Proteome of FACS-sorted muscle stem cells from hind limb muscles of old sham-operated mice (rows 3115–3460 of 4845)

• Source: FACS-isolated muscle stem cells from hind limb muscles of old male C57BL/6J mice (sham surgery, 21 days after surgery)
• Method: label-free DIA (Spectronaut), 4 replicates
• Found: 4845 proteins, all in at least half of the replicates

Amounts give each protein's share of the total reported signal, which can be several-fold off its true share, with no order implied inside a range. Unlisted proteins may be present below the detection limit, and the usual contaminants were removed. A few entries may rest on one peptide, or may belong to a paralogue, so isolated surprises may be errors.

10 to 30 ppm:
symbol	protein name
Aacs	Acetoacetyl-CoA synthetase
Aak1	AP2-associated protein kinase 1
Abca8a	ABC-type organic anion transporter ABCA8A
Abr	Active breakpoint cluster region-related protein
Acot2	Acyl-coenzyme A thioesterase 2, mitochondrial
Acss2	Acetyl-coenzyme A synthetase, cytoplasmic
Acss3	Acyl-CoA synthetase short-chain family member 3, mitochondrial
Adap2	Arf-GAP with dual PH domain-containing protein 2
Adarb1	Double-stranded RNA-specific editase 1
Adcy6	Adenylate cyclase type 6
Agpat3	1-acyl-sn-glycerol-3-phosphate acyltransferase gamma
Agpat5	1-acyl-sn-glycerol-3-phosphate acyltransferase epsilon
Akt1	RAC-alpha serine/threonine-protein kinase
Akt2	RAC-beta serine/threonine-protein kinase
Aldh16a1	Aldehyde dehydrogenase family 16 member A1
Aldh5a1	Succinate-semialdehyde dehydrogenase, mitochondrial
Aldoc	Fructose-bisphosphate aldolase C
Alkbh5	RNA demethylase ALKBH5
Amdhd2	N-acetylglucosamine-6-phosphate deacetylase
Angel2	Protein angel homolog 2
Ankfy1	Rabankyrin-5
Ankle2	Ankyrin repeat and LEM domain-containing protein 2
Ap3d1	AP-3 complex subunit delta-1
Ar	Androgen receptor
Arfgap3	ADP-ribosylation factor GTPase-activating protein 3
Arg1	Arginase-1
Arhgef6	Rho guanine nucleotide exchange factor 6
Arih2	E3 ubiquitin-protein ligase ARIH2
Arl2	ADP-ribosylation factor-like protein 2
Arl6ip4	ADP-ribosylation factor-like protein 6-interacting protein 4
Armc1	Armadillo repeat-containing protein 1
Armc8	Armadillo repeat-containing protein 8
Arsb	Arylsulfatase B
Arsg	Arylsulfatase G
Atf7ip	Activating transcription factor 7-interacting protein 1
Atp6v0c	V-type proton ATPase 16 kDa proteolipid subunit c
Atp6v1f	V-type proton ATPase subunit F
Atp6v1h	V-type proton ATPase subunit H
Atrx	Transcriptional regulator ATRX
Bcap29	B-cell receptor-associated protein 29
Bckdk	Branched-chain alpha-ketoacid dehydrogenase kinase
Bet1l	BET1-like protein
Bod1l	Biorientation of chromosomes in cell division protein 1-like 1
Bop1	Ribosome biogenesis protein BOP1
Brd2	Bromodomain-containing protein 2
Bri3bp	BRI3-binding protein
Brk1	Protein BRICK1
Btd	Biotinidase
Bud31	Protein BUD31 homolog
Bysl	Bystin
Cacna1s	Voltage-dependent L-type calcium channel subunit alpha-1S
Cacng1	Voltage-dependent calcium channel gamma-1 subunit
Calcr	Calcitonin receptor
Camk2g	Calcium/calmodulin-dependent protein kinase type II subunit gamma
Carm1	Histone-arginine methyltransferase CARM1
Casp12	Caspase-12
Casp6	Caspase-6
Cbfb	Core-binding factor subunit beta
Ccdc137	Coiled-coil domain-containing protein 137
Ccdc22	Coiled-coil domain-containing protein 22
Ccdc33	Coiled-coil domain-containing protein 33
Cdc40	Pre-mRNA-processing factor 17
Cdc42bpa	Serine/threonine-protein kinase MRCK alpha
Cep57	Centrosomal protein of 57 kDa
Cetn3	Centrin-3
Chmp6	Charged multivesicular body protein 6
Clip1	CAP-Gly domain-containing linker protein 1
Clp1	Polyribonucleotide 5'-hydroxyl-kinase Clp1
Cmya5	Cardiomyopathy-associated protein 5
Coa7	Cytochrome c oxidase assembly factor 7
Coq3	Ubiquinone biosynthesis O-methyltransferase, mitochondrial
Coq4	Ubiquinone biosynthesis protein COQ4 homolog, mitochondrial
Cox7a2l	Cytochrome c oxidase subunit 7A2-like, mitochondrial
Cox7c	Cytochrome c oxidase subunit 7C, mitochondrial
Creld2	Protein disulfide isomerase Creld2
Crocc	Rootletin
Crtc3	CREB-regulated transcription coactivator 3
Csnk1e	Casein kinase I isoform epsilon
Csnk2a2	Casein kinase II subunit alpha'
Ctss	Cathepsin S
Cwc25	Pre-mRNA-splicing factor CWC25 homolog
Daam2	Disheveled-associated activator of morphogenesis 2
Dcxr	L-xylulose reductase
Ddb2	DNA damage-binding protein 2
Degs1	Sphingolipid delta(4)-desaturase DES1
Derpc	Decreased expression in renal and prostate cancer protein
Dglucy	D-glutamate cyclase, mitochondrial
Dhx36	ATP-dependent DNA/RNA helicase DHX36
Diablo	Diablo IAP-binding mitochondrial protein
Dnaja4	DnaJ homolog subfamily A member 4
Dnajc17	DnaJ homolog subfamily C member 17
Dock6	Dedicator of cytokinesis protein 6
Dpt	Dermatopontin
Dpysl5	Dihydropyrimidinase-related protein 5
Dtd2	D-aminoacyl-tRNA deacylase 2
Dus3l	tRNA-dihydrouridine(47) synthase [NAD(P)(+)]-like
Dynlt3	Dynein light chain Tctex-type 3
Dyrk1a	Dual specificity tyrosine-phosphorylation-regulated kinase 1A
Ecpas	Proteasome adapter and scaffold protein ECM29
Eef1akmt2	EEF1A lysine methyltransferase 2
Eef1e1	Eukaryotic translation elongation factor 1 epsilon-1
Elac2	Zinc phosphodiesterase ELAC protein 2
Eloa	Elongin-A
Emg1	Ribosomal RNA small subunit methyltransferase NEP1
Enah	Protein enabled homolog
Exoc7	Exocyst complex component 7
Exoc8	Exocyst complex component 8
Exosc2	Exosome complex component RRP4
Exosc3	Exosome complex component RRP40
Exosc4	Exosome complex component RRP41
Exosc7	Exosome complex exonuclease RRP42
Ezr	Ezrin
Faf1	FAS-associated factor 1
Fam120c	Constitutive coactivator of PPAR-gamma-like protein 2
Fam32a	Protein FAM32A
Fam3c	Protein FAM3C
Filip1l	Filamin A-interacting protein 1-like
Fitm1	Fat storage-inducing transmembrane protein 1
Fkbp15	FK506-binding protein 15
Fmo5	Flavin-containing monooxygenase 5
Fnta	Protein farnesyltransferase/geranylgeranyltransferase type-1 subunit alpha
Foxo3	Forkhead box protein O3
Frmd8	FERM domain-containing protein 8
Gak	Cyclin-G-associated kinase
Gcat	2-amino-3-ketobutyrate coenzyme A ligase, mitochondrial
Gde1	Glycerophosphodiester phosphodiesterase 1
Gga1	ADP-ribosylation factor-binding protein GGA1
Ggps1	Geranylgeranyl pyrophosphate synthase
Golm2	Protein GOLM2
Golph3l	Golgi phosphoprotein 3-like
Gphn	Gephyrin
Gpkow	G-patch domain and KOW motifs-containing protein
Gpr108	Protein GPR108
Gtf2f1	General transcription factor IIF subunit 1
H2-K1	H-2 class I histocompatibility antigen, K-B alpha chain
Hars2	Histidine--tRNA ligase, mitochondrial
Hmg20a	High mobility group protein 20A
Hmga2	High mobility group protein HMGI-C
Hmgcs2	Hydroxymethylglutaryl-CoA synthase, mitochondrial
Hs2st1	Heparan sulfate 2-O-sulfotransferase 1
Hsd17b7	3-keto-steroid reductase/17-beta-hydroxysteroid dehydrogenase 7
Inpp4b	Type II inositol 3,4-bisphosphate 4-phosphatase
IntS13	Integrator complex subunit 13
Ints14	Integrator complex subunit 14
Ints3	Integrator complex subunit 3
Ints9	Integrator complex subunit 9
Ipo8	Importin-8
Irf2bp1	Interferon regulatory factor 2-binding protein 1
Irf9	Interferon regulatory factor 9
Isy1	Pre-mRNA-splicing factor ISY1 homolog
Isyna1	Inositol-3-phosphate synthase 1
Itgb5	Integrin beta-5
Itm2b	Integral membrane protein 2B
Itsn1	Intersectin-1
Jund	Transcription factor JunD
Kat7	Histone acetyltransferase KAT7
Kdm1a	Lysine-specific histone demethylase 1A
Kdm3b	Lysine-specific demethylase 3B
Khdrbs3	KH domain-containing, RNA-binding, signal transduction-associated protein 3
Kif2a	Kinesin-like protein KIF2A
Kpna4	Importin subunit alpha-3
Ldah	Lipid droplet-associated hydrolase
Lgmn	Legumain
Lgr4	Leucine-rich repeat-containing G-protein coupled receptor 4
Lig3	DNA ligase 3
Lmcd1	LIM and cysteine-rich domains protein 1
Lrrfip1	Leucine-rich repeat flightless-interacting protein 1
Lxn	Latexin
Lyn	Tyrosine-protein kinase Lyn
Lztfl1	Leucine zipper transcription factor-like protein 1
Maea	E3 ubiquitin-protein transferase MAEA
Mak16	Protein MAK16 homolog
Marcksl1	MARCKS-related protein
Mark2	Serine/threonine-protein kinase MARK2
Mcm2	DNA replication licensing factor MCM2
Med1	Mediator of RNA polymerase II transcription subunit 1
Med6	Mediator of RNA polymerase II transcription subunit 6
Megf10	Multiple epidermal growth factor-like domains protein 10
Metap1	Methionine aminopeptidase 1
Mier1	Mesoderm induction early response protein 1
Mmgt1	ER membrane protein complex subunit 5
Morf4l1	Mortality factor 4-like protein 1
Mospd1	Motile sperm domain-containing protein 1
Mpv17	Mitochondrial inner membrane protein Mpv17
Mre11	Double-strand break repair protein MRE11
Mrpl23	Large ribosomal subunit protein uL23m
Mrpl3	Large ribosomal subunit protein uL3m
Mrpl41	Large ribosomal subunit protein mL41
Mrps15	Small ribosomal subunit protein uS15m
Mrps5	Small ribosomal subunit protein uS5m
Mrps9	Small ribosomal subunit protein uS9m
Mtfr1l	Mitochondrial fission regulator 1-like
Mtmr9	Myotubularin-related protein 9
Mvk	Mevalonate kinase
Myd88	Myeloid differentiation primary response protein MyD88
Mylk2	Myosin light chain kinase 2, skeletal/cardiac muscle
Myo18a	Unconventional myosin-XVIIIa
Myom3	Myomesin-3
Nab1	NGFI-A-binding protein 1
Nadk2	NAD kinase 2, mitochondrial
Ncbp3	Nuclear cap-binding protein subunit 3
Ndufaf7	Protein arginine methyltransferase NDUFAF7, mitochondrial
Nedd4l	E3 ubiquitin-protein ligase NEDD4-like
Nemf	Ribosome quality control complex subunit NEMF
Nifk	MKI67 FHA domain-interacting nucleolar phosphoprotein
Npc1	NPC intracellular cholesterol transporter 1
Nrdc	Nardilysin
Nt5c2	Cytosolic purine 5'-nucleotidase
Nubp2	Cytosolic Fe-S cluster assembly factor NUBP2
Nudcd1	NudC domain-containing protein 1
Nudcd3	NudC domain-containing protein 3
Numb	Protein numb homolog
Nup85	Nuclear pore complex protein Nup85
Ogfr	Opioid growth factor receptor
Oxr1	Oxidation resistance protein 1
Oxsm	3-oxoacyl-[acyl-carrier-protein] synthase, mitochondrial
P4ha2	Prolyl 4-hydroxylase subunit alpha-2
Paip1	Polyadenylate-binding protein-interacting protein 1
Pals2	Protein PALS2
Papss1	Bifunctional 3'-phosphoadenosine 5'-phosphosulfate synthase 1
Parp9	Protein mono-ADP-ribosyltransferase PARP9
Pbxip1	Pre-B-cell leukemia transcription factor-interacting protein 1
Pcbp4	Poly(rC)-binding protein 4
Pcid2	PCI domain-containing protein 2
Pcmtd2	Protein-L-isoaspartate O-methyltransferase domain-containing protein 2
Pde12	2',5'-phosphodiesterase 12
Pde1c	Dual specificity calcium/calmodulin-dependent 3',5'-cyclic nucleotide phosphodiesterase 1C
Pde4c	3',5'-cyclic-AMP phosphodiesterase 4C
Peak1	Inactive tyrosine-protein kinase PEAK1
Pgap1	GPI inositol-deacylase
Pitpnm2	Membrane-associated phosphatidylinositol transfer protein 2
Plod1	Procollagen-lysine,2-oxoglutarate 5-dioxygenase 1
Poglut2	Protein O-glucosyltransferase 2
Poldip2	Polymerase delta-interacting protein 2
Ppil3	Peptidyl-prolyl cis-trans isomerase-like 3
Ppp3r1	Calcineurin subunit B type 1
Prpsap1	Phosphoribosyl pyrophosphate synthase-associated protein 1
Prrc1	Protein PRRC1
Prxl2a	Peroxiredoxin-like 2A
Prxl2b	Prostamide/prostaglandin F synthase
Ptk7	Inactive tyrosine-protein kinase 7
Ptpn12	Tyrosine-protein phosphatase non-receptor type 12
Qsox2	Sulfhydryl oxidase 2
Rap2a	Ras-related protein Rap-2a
Rbm10	RNA-binding protein 10
Rbmx2	RNA-binding motif protein, X-linked 2
Rcor3	REST corepressor 3
Rdh14	Retinol dehydrogenase 14
Rell1	RELT-like protein 1
Rfc3	Replication factor C subunit 3
Rhbdd1	Rhomboid-related protein 4
Rnaseh2a	Ribonuclease H2 subunit A
Rprd2	Regulation of nuclear pre-mRNA domain-containing protein 2
Rps6kb2	Ribosomal protein S6 kinase beta-2
Rrm1	Ribonucleoside-diphosphate reductase large subunit
Rufy1	RUN and FYVE domain-containing protein 1
Rxrb	Retinoic acid receptor RXR-beta
Saraf	Store-operated calcium entry-associated regulatory factor
Sash1	SAM and SH3 domain-containing protein 1
Scamp1	Secretory carrier-associated membrane protein 1
Scamp3	Secretory carrier-associated membrane protein 3
Scly	Selenocysteine lyase
Scrn2	Secernin-2
Sdf2l1	Stromal cell-derived factor 2-like protein 1
Sdhc	Succinate dehydrogenase cytochrome b560 subunit, mitochondrial
Seh1l	Nucleoporin SEH1
Selenoh	Selenoprotein H
Selenot	Thioredoxin reductase-like selenoprotein T
Senp3	Sentrin-specific protease 3
Sfxn2	Sideroflexin-2
Sirt5	NAD-dependent protein deacylase sirtuin-5, mitochondrial
Smad5	Mothers against decapentaplegic homolog 5
Smarcd1	SWI/SNF-related matrix-associated actin-dependent regulator of chromatin subfamily D member 1
Smpd2	Sphingomyelin phosphodiesterase 2
Smpd4	Sphingomyelin phosphodiesterase 4
Smpdl3a	Cyclic GMP-AMP phosphodiesterase SMPDL3A
Smtn	Smoothelin
Snx17	Sorting nexin-17
Soat1	Sterol O-acyltransferase 1
Sorcs2	VPS10 domain-containing receptor SorCS2
Sp2	Transcription factor Sp2
Spart	Spartin
Srbd1	S1 RNA-binding domain-containing protein 1
Srf	Serum response factor
Srpra	Signal recognition particle receptor subunit alpha
Ssbp2	Single-stranded DNA-binding protein 2
Stam2	Signal transducing adapter molecule 2
Stau1	Double-stranded RNA-binding protein Staufen homolog 1
Stk38	Serine/threonine-protein kinase 38
Stx2	Syntaxin-2
Suds3	Sin3 histone deacetylase corepressor complex component SDS3
Sult1a1	Sulfotransferase 1A1
Syne1	Nesprin-1
Synpo	Synaptopodin
Taf11	Transcription initiation factor TFIID subunit 11
Taf6	Transcription initiation factor TFIID subunit 6
Tamm41	Phosphatidate cytidylyltransferase, mitochondrial
Tbc1d15	TBC1 domain family member 15
Tbcd	Tubulin-specific chaperone D
Tbl2	Transducin beta-like protein 2
Tbp	TATA-box-binding protein
Tcf12	Transcription factor 12
Tdrd3	Tudor domain-containing protein 3
Terf2	Telomeric repeat-binding factor 2
Tgoln1	Trans-Golgi network integral membrane protein 1
Thoc5	THO complex subunit 5 homolog
Thoc6	THO complex subunit 6 homolog
Tle5	TLE family member 5
Tmbim6	Bax inhibitor 1
Tmem115	Transmembrane protein 115
Tmlhe	Trimethyllysine dioxygenase, mitochondrial
Tmod1	Tropomodulin-1
Tmub1	Transmembrane and ubiquitin-like domain-containing protein 1
Tomm22	Mitochondrial import receptor subunit TOM22 homolog
Tpk1	Thiamine pyrophosphokinase 1
Tppp	Tubulin polymerization-promoting protein
Trim47	E3 ubiquitin-protein ligase TRIM47
Trmt2a	tRNA (uracil-5-)-methyltransferase homolog A
Tsfm	Elongation factor Ts, mitochondrial
Tsr1	Pre-rRNA-processing protein TSR1 homolog
Tvp23b	Golgi apparatus membrane protein TVP23 homolog B
Txn2	Thioredoxin, mitochondrial
Uaca	Uveal autoantigen with coiled-coil domains and ankyrin repeats
Uba6	Ubiquitin-like modifier-activating enzyme 6
Ube2e1/Ube2e3/Ube2e2	Ubiquitin-conjugating enzyme E2 E1
Ubqln1	Ubiquilin-1
Ugt1a6	UDP-glucuronosyltransferase 1A6
Umps	Uridine 5'-monophosphate synthase
Uqcc2	Ubiquinol-cytochrome c reductase complex assembly factor 2
Usp4	Ubiquitin carboxyl-terminal hydrolase 4
Usp8	Ubiquitin carboxyl-terminal hydrolase 8
Utp20	Small subunit processome component 20 homolog
Vamp4	Vesicle-associated membrane protein 4
Vps16	Vacuolar protein sorting-associated protein 16 homolog
Washc1	WASH complex subunit 1
Wdr26	WD repeat-containing protein 26
Xpc	DNA repair protein complementing XP-C cells homolog
Xrn1	5'-3' exoribonuclease 1
Yeats4	YEATS domain-containing protein 4
Ythdf2	YTH domain-containing family protein 2
Zbtb8os	Protein archease
Zc3hav1	Zinc finger CCCH-type antiviral protein 1
Zfand6	AN1-type zinc finger protein 6
Zfp37	Zinc finger protein 37
Znf148	Zinc finger protein 148
Znf592	Zinc finger protein 592